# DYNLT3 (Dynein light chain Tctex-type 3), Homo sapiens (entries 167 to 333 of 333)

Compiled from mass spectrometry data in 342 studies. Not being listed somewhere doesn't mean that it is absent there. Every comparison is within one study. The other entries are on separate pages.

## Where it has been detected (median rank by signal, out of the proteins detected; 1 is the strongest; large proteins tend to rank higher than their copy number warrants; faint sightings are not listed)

HPAF-II cells; no. 3200 of 4900 (1 study)
HFFF2 cells; no. 3700 of 6700 (1 study)
OPM-2 cells; no. 4100 of 8100 (1 study)
hepatic stellate cells; no. 3700 of 6400 (1 study)
SNU-423 cells; no. 3700 of 6600 (1 study)
SK-MEL-239 cells; no. 3200 of 4700 (1 study)
A549 cells; no. 3900 of 6900 (12 studies, middle half 3000 to 4400)
OVCAR-8 cells; no. 3700 of 6000 (1 study)
A431 cells; no. 4200 of 7900 (1 study)
HEK293 cells; no. 4100 of 7300 (12 studies, middle half 2600 to 4500)
iPSC-derived endothelial cells; no. 3900 of 6700 (1 study)
KM12SM cells; no. 3900 of 6700 (1 study)
HAP1 cells; no. 4300 of 7800 (4 studies, 2300 to 4600)
induced pluripotent stem cells; no. 4300 of 7900 (1 study)
NCI-H292 cells; no. 3700 of 6000 (1 study)
ovarian tumor; no. 4200 of 7300 (3 studies, 3200 to 4900)
lymphoma cell lines; no. 4700 of 9100 (1 study)
SW480 cells; no. 4500 of 8500 (3 studies, 1700 to 4700)
Flp-In T-REx 293 cells; no. 4500 of 8300 (1 study)
fibroblasts; no. 3700 of 5700 (2 studies, 3300 to 4200)
Panc 10.05 cells; no. 3600 of 5500 (1 study)
brain microvascular endothelial cells; no. 3600 of 5300 (3 studies, 2600 to 5200)
1321N1 cells; no. 5300 of 11000 (1 study)
aortic smooth muscle cells; no. 3700 of 5300 (1 study)
SW1990 cells; no. 4200 of 7000 (1 study)
SH-SY5Y cells; no. 4600 of 8000 (2 studies, 4400 to 4700)
LPS141 cells; no. 4200 of 6600 (1 study)
esophagus; no. 4000 of 6000 (1 study)
HMC3 cells; no. 4600 of 8100 (2 studies, 4200 to 5000)
retinal pigment epithelium; no. 4400 of 7100 (1 study)
SW620 cells; no. 4400 of 7200 (2 studies, 4400 to 4500)
HPAC cells; no. 4100 of 6100 (1 study)
HCT116 cells; no. 4800 of 8400 (2 studies, 3700 to 5800)
HepG2 cells; no. 4400 of 7000 (4 studies, 1700 to 5900)
enteroids; no. 4200 of 6300 (1 study)
LS174T cells; no. 4100 of 6000 (1 study)
Hep3B2.1-7 cells; no. 4300 of 6600 (1 study)
medulloblastoma; no. 4500 of 7200 (1 study)
A375 cells; no. 4500 of 7000 (4 studies, 2100 to 6300)
K029A cells; no. 4400 of 6600 (1 study)
midbrain organoids; no. 4300 of 6300 (1 study)
BJ-5ta cells; no. 4300 of 6400 (1 study)
endothelial colony forming cells; no. 5000 of 8300 (1 study)
cervical squamous cell carcinoma cells; no. 4400 of 6300 (1 study)
cardiac endothelial cells; no. 5100 of 8400 (1 study)
iPSC-derived retinal pigment epithelium; no. 4800 of 7600 (1 study)
AsPC-1 cells; no. 4500 of 6700 (1 study)
HFFF2 cells (Homo sapiens with Human betaherpesvirus 5); no. 4600 of 6800 (1 study)
H441 cells; no. 4900 of 7700 (2 studies, 4200 to 5600)
KM12C cells; no. 4600 of 6800 (1 study)
HUVEC; no. 5100 of 8500 (1 study)
Ewing sarcoma cells; no. 4900 of 7300 (1 study)
liver sinusoidal endothelial cells; no. 4800 of 6800 (1 study)
OV81.2 cells; no. 4900 of 7200 (1 study)
SU.86.86 cells; no. 5200 of 7900 (1 study)
cholangiocytes; no. 5100 of 7500 (1 study)
kidney tubular epithelial cells; no. 5600 of 9200 (1 study)
K562 cells; no. 5300 of 8000 (2 studies, 4800 to 5700)
cultured cancer cells; no. 5500 of 8300 (1 study)
HaCaT cells; no. 5600 of 8400 (1 study)
HEK293 Flp-In cells; no. 5600 of 8400 (1 study)
trophectoderm-like cells; no. 5700 of 8600 (1 study)
SNU-C5 cells; no. 5500 of 8000 (1 study)
SNU-C5 cells (Homo sapiens with Escherichia coli); no. 6000 of 9100 (1 study)
brain endothelial cells; no. 5900 of 8500 (1 study)
Merkel cell carcinoma xenograft tumor (Homo sapiens with Mus musculus); no. 6600 of 11000 (1 study)
kidney endothelial cells; no. 5900 of 8500 (1 study)

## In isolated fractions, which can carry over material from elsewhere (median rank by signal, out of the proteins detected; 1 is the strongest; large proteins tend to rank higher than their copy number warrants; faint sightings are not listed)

frontal cortex, sarkosyl-insoluble fraction; no. 510 of 2100 (1 study)
substantia nigra, neuromelanin granules; no. 520 of 1800 (1 study)
neuroblastoma xenograft, plasma membrane; no. 1100 of 4300 (1 study)
cerebral cortex, microvessels; no. 1400 of 6100 (1 study)

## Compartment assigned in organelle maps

cytosol, including cytoskeleton; HCC827 cells, MCF7 cells, NCI-H322 cells
cytosol; NCI-H727 cells, iNeurons

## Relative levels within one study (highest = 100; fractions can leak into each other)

thyroid cancer cells 100, skin cancer cell lines 60, central nervous system cancer cell lines 50, pleura cancer cell lines 49, down to soft tissue cancer cell lines 18
MCF7 cells 100, HCC1569 cells 93, HCC1954 cells 70, HCC1937 cells 54, down to HCC1187 cells 41
MCF7 cells 100, MDA-MB-157 cells 96, BT-20 cells 93, HCC1143 cells 85, down to HCC1419 cells 30
TALL-104 cells 100, COG-LL-394h cells 83, CCRF-HSB-2 cells 79, COG-LL-355h cells 74, down to A3 cells 15
foreskin fibroblasts 100, 2102Ep cells 26
stromal vascular fraction 100, white adipose tissue 25
SNU-182 cells 100, HuH-1 cells 66, PLC/PRF/5 cells 52, SNU-387 cells 40, down to PH5CH hepatocytes 2
SK-MEL-2 cells 100, NCI-H1975 cells 98, MCF7 cells 62, SK-MEL-147 cells 57, down to K562 cells 9
GAMG cells 100, LNCaP cells 97, RKO cells 93, MCF7 cells 69, down to K562 cells 17
SNU-182 cells 100, HuH-1 cells 66, PLC/PRF/5 cells 52, SNU-387 cells 40, down to PH5CH cells 2
fractions of neural stem cells: cytosol 100, whole 15, nucleus 6

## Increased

human ASC/TERT1 adipose-derived mesenchymal stem cells carrying an empty vector | osteogenic induction for 14 days vs growth medium (day 0), mock control cells | 1.7-fold (n=3)
human ASC/TERT1 adipose-derived mesenchymal stem cells carrying a control shRNA vector | osteogenic induction for 14 days vs growth medium (day 0), control shRNA cells | 1.5-fold (n=3)
human Daoy medulloblastoma cells | LIN28B siRNA vs non-targeting control siRNA | 1.8-fold (n=3)
human GSC456 glioblastoma stem cells | YRDC knockdown vs control knockdown, both in high threonine medium | 1.5-fold (n=4)
human HCT116 colorectal cancer cells | CSC-enriched spheroids in serum-free 3D culture vs adherent parental cells in serum-containing medium | 2.1-fold (n=3)
human HEK293T cells | chronic heat stress 39 °C for 4 days vs 37 °C, Hsp90α knockout | 1.6-fold (n=3)
human HEK293T cells | chronic heat stress 39 °C for 4 days vs 37 °C, Hsp90β knockout | 1.5-fold (n=3)
human HEK293T cells | abasic-modified miR-34a vs negative control siRNA | 1.5-fold (n=5)
human HEK293T cells | MG132 vs DMSO in cysteine-free medium | 2-fold (n=4)
human HL-60 clone 15 cells | sodium butyrate (0.5 mM, 5 days) vs undifferentiated | 1.8-fold (n=4)
human hTERT RPE-1 retinal pigment epithelial cells | ionizing radiation-induced senescence vs proliferating cells | 2.4-fold (n=4)
human IMR90 lung fibroblasts | replicative senescence vs proliferative, both treated with 8 uM Bortezomib for 4 h | 1.6-fold (n=4)
induced hepatocytes differentiated from human iPSCs in culture vs human induced pluripotent stem cells | induced hepatocytes vs iPSCs, both control | quantified only in iHep control (n=5)
human hiPSC-derived Ngn2-induced neurons vs human hiPSCs | Ngn2-induced neurons (18 days) vs hiPSCs | 25-fold (n=2)
human iPSC-derived NGN2-induced glial-free excitatory neurons (igNeurons) differentiated from iPSCs | 9 days of differentiation vs undifferentiated iPSCs | quantified only in Day 9 (n=3)
human iPSC-derived NGN2-induced glial-free excitatory neurons (igNeurons) differentiated from iPSCs | day 15 vs day 9 of differentiation | 2.5-fold (n=3)
human iPSC-derived NGN2-induced glial-free excitatory neurons (igNeurons) differentiated from iPSCs | day 40 neurons vs undifferentiated iPSCs | quantified only in Day 40 (n=3)
human iPSC-derived cells carrying doxycycline-inducible NGN2, cultured feeder-free | day 7 of neuronal induction vs undifferentiated iPSCs | 3.9-fold (n=3)
human iPSC-derived cells carrying doxycycline-inducible NGN2, cultured feeder-free | day 14 of neuronal induction vs undifferentiated iPSCs | 5.6-fold (n=3)
human induced pluripotent stem cells differentiated into keratinocytes in culture | day 17 of differentiation vs day 0 | 3.7-fold (n=5)
human KOLF2.1J iPSCs differentiated into neurons in culture | day 3 of neuronal differentiation vs undifferentiated iPSCs | 2.3-fold (n=5)
human KOLF2.1J iPSCs differentiated into neurons in culture | day 7 of neuronal differentiation vs undifferentiated iPSCs | 4.9-fold (n=5)
human KOLF2.1J iPSCs differentiated into neurons in culture | day 10 of neuronal differentiation vs undifferentiated iPSCs | 8.1-fold (n=5)
human KOLF2.1J iPSCs differentiated into neurons in culture | day 14 of neuronal differentiation vs undifferentiated iPSCs | 12-fold (n=5); this study has 2 more such comparisons
human Ff-I01 iPSCs differentiated into hepatocyte-like cells in 2D culture | day 9 of differentiation vs day 0 iPSCs | 2.6-fold (n=3)
human Ff-I01 iPSCs differentiated into hepatocyte-like cells in 2D culture | day 11 of differentiation vs day 0 iPSCs | 4.4-fold (n=3)
human Ff-I01 iPSCs differentiated into hepatocyte-like cells in 2D culture | day 13 of differentiation vs day 0 iPSCs | 3.2-fold (n=3)
human Ff-I01 iPSCs differentiated into hepatocyte-like cells in 2D culture | day 17 of differentiation vs day 0 iPSCs | 2.2-fold (n=2)
human Ff-I01 iPSCs differentiated into hepatocyte-like cells in 2D culture | day 21 of differentiation vs day 0 iPSCs | 3.8-fold (n=3)
liver tissue from patients with hepatocellular carcinoma | hepatocellular carcinoma tumor vs adjacent non-tumor tissue | 1.8-fold (n=124)
liver tissue of hepatocellular carcinoma patients | hepatocellular carcinoma tumor vs matched adjacent non-tumor tissue | 2-fold (n=8)
human LNCaP cells grown in charcoal-stripped serum medium | 10 nM R1881 vs ethanol vehicle | 1.7-fold (n=3)
human MDA-MB-231 breast cancer cells | palbociclib (7 days) vs DMSO, in serum-containing medium | 1.4-fold (n=2)
human MDA-MB-231 breast cancer cells | palbociclib (7 days) vs DMSO, serum-free medium for the last 24 h | 1.4-fold (n=3)
primary human myotubes differentiated in culture from skeletal muscle myoblasts in serum-free medium | IGF1 supplementation vs none, day 9 of differentiation | 1.6-fold (n=4)
primary human myotubes differentiated in culture from skeletal muscle myoblasts in serum-free medium | day 10 vs day 1 of differentiation, without IGF1 | 1.7-fold (n=4)
primary human myotubes differentiated in culture from skeletal muscle myoblasts in serum-free medium | day 10 vs day 1 of differentiation, with IGF1 | 2.1-fold (n=4)
human high-grade serous ovarian cancer cells | BCL2 inhibitor (72 h) vs DMSO | 1.5-fold (n=3)
human high-grade serous ovarian cancer cells | MEK inhibitor (72 h) vs DMSO | 1.7-fold (n=3)
pancreatic cells differentiated in vitro from human embryonic stem cell line HUES8 | day 59 duct-like organoids vs day 13 pancreatic progenitors | 2.3-fold (n=3)
human RD-ES Ewing sarcoma cells with doxycycline-inducible EWSR1-FLI1 shRNA | doxycycline-induced EWSR1-FLI1 knockdown vs untreated | 2-fold (n=3)
human RPE1 cells arrested in G1 with palbociclib | palbociclib 6 days vs 2 days | 1.3-fold (n=3)
human RPE1 cells arrested in G1 with palbociclib | palbociclib alone (enlarged) vs palbociclib plus Torin1 for 6 days | 1.3-fold (n=3)
human SKBR3 cells | 10-fold excess cysteine vs complete medium (24 h) | 2.1-fold (n=3)
human SUM159 breast cancer cells | MZ1-resistant vs parental | quantified only in MZ1-resistant (n=4)
PMA-differentiated human THP-1 macrophages vs human THP-1 cells | PMA-differentiated M0 macrophages vs undifferentiated THP-1 monocytes | 3.3-fold (n=3)

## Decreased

primary B cells isolated from human peripheral blood and cultured | EBV infection (2 days) vs uninfected | 1.5-fold (n=3)
primary B cells isolated from human peripheral blood and cultured | EBV infection (4 days) vs uninfected | 2.5-fold (n=3)
primary B cells isolated from human peripheral blood and cultured | EBV infection (7 days) vs uninfected | 2.8-fold (n=3)
primary B cells isolated from human peripheral blood and cultured | EBV infection (14 days) vs uninfected | 2.8-fold (n=3)
primary B cells isolated from human peripheral blood and cultured | EBV infection (28 days) vs uninfected | 2.6-fold (n=3)
brain microvessels isolated from post-mortem human cortex | development group (neonates and infants) vs children and adults | 2.1-fold (n=10)
human EW-7 Ewing sarcoma cells with doxycycline-inducible EWSR1-FLI1 shRNA | doxycycline-induced EWSR1-FLI1 knockdown vs untreated | 1.8-fold (n=3)
human gingival fibroblasts cultured in vitro | HSV-1 infection 48 h vs 0 h | 2.6-fold (n=3)
human gingival fibroblasts cultured in vitro | HSV-1 infection 72 h vs 0 h | 1.9-fold (n=3)
human Flp-In T-REx HEK293 cells inducibly expressing V5-FLAG-tagged GCase or empty vector | E326K GCase overexpression vs empty vector | 2-fold (n=2)
human Flp-In T-REx HEK293 cells inducibly expressing V5-FLAG-tagged GCase or empty vector | L444P GCase overexpression vs empty vector | 1.8-fold (n=2)
human induced pluripotent stem cells 201B7 vs human dermal fibroblasts HDF1388 in culture | iPSC 201B7 vs parental dermal fibroblasts | 9.7-fold (n=3)
human iPSC-derived (KOLF2.1J) neurons differentiated for 21 days | H1N1 (MOI 5, 5 days) vs mock infection | 1.6-fold (n=3)
human Ff-I01 iPSCs differentiated into hepatocyte-like cells in 2D culture | day 7 of differentiation vs day 0 iPSCs | 1.9-fold (n=3)
human K029A melanoma cells | chronic BRAF-inhibitor resistant vs parental, both DMSO-treated | 1.5-fold (n=3)
human induced pluripotent stem cell-derived retinal pigment epithelium monolayers | 48 h after enzymatic dissociation vs undissociated monolayer | 1.4-fold (n=3)
in vitro differentiated human SGBS adipocytes | rosiglitazone vs DMSO (8 days) | 1.5-fold (n=3)
in vitro differentiated human SGBS adipocytes | 10 µM TBBPS vs DMSO (8 days) | 2.1-fold (n=4)
in vitro differentiated human SGBS adipocytes | 10 µM TCBPA vs DMSO (8 days) | 1.5-fold (n=4)
in vitro differentiated human SGBS adipocytes | 10 µM TCBPS vs DMSO (8 days) | 2.1-fold (n=4)
full-thickness skin biopsies from leg wounds of healthy older adults | 7 days after wounding vs 1 day after wounding | 1.4-fold (n=14)
human U251 glioblastoma cells under continuous temozolomide treatment | temozolomide for 6 days vs untreated | 6.4-fold (n=5)
human UM-Chor1 chordoma cells expressing Cas9 | TBXT-inhibiting DARPin D4 vs control DARPin E3_5, both with non-targeting sgRNA | 2.6-fold (n=3)
human UM-Chor1 chordoma cells expressing Cas9 | TBXT-inhibiting DARPin D4 vs control DARPin E3_5, both with IGFBP3 knockout | 4.2-fold (n=3)

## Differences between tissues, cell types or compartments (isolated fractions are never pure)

Homo sapiens | embryonal carcinoma cells vs foreskin fibroblasts | 3.7-fold lower (n=3)
extracellular vesicles isolated by density gradient from postmortem brain tissue of individuals with Alzheimer's disease | density fraction 8 vs fraction 1 | 2.5-fold lower (n=5)
Homo sapiens CD4+ T cells | nucleus vs cytosol, resting cells | 2.8-fold lower (n=3)
Homo sapiens CD4+ T cells | membrane/organelle fraction vs cytosol, resting cells | 2.7-fold lower (n=3)
cortical brain tissue of healthy adult humans | isolated cerebral vessels vs bulk cortical tissue | 2.2-fold lower (n=4)
conditioned medium of human DiFi colorectal cancer cells | supermeres vs extracellular vesicle pellet, 3D culture | quantified only in EV pellet 3D (n=3)
Homo sapiens | embryonic stem cells vs foreskin fibroblasts | quantified only in Fibroblasts (n=3)
Homo sapiens HEK293F cells | nuclear fraction vs cytoplasmic fraction | 1.8-fold lower (n=4)
Homo sapiens | hepatic stellate cells vs hepatocytes | quantified only in Stellate cells (n=3)
Homo sapiens | HLE cells vs PH5CH hepatocytes | 14-fold higher (n=3)
human neural stem cells | nucleus vs cytosol | 15-fold lower (n=4)
Homo sapiens | whole adipose tissue vs stromal vascular fraction | 3.9-fold lower (n=7)

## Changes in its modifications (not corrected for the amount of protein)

K63 ubiquitylation (GlyGly on lysine) (P51808): left atrial appendage tissue of patients undergoing cardiac valve surgery | atrial fibrillation vs sinus rhythm | 1.5-fold higher (n=3)